**Rattus norvegicus Intraflagellar transport protein 46 homolog (Ift46) [Q6AXQ9]**

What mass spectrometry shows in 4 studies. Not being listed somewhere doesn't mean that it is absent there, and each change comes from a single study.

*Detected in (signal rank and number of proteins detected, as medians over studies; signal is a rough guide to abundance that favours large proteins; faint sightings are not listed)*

  spermatocytes; #1300 of 4300 (1 study)
  spermatids; #1400 of 4200 (1 study)
  testis; #1900 of 2900 (3 studies, 1600 to 2600)

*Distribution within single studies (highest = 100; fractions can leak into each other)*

  heart 100, testis 15

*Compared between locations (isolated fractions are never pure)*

  testis vs kidney — Rattus norvegicus — 7.4-fold higher (n=4)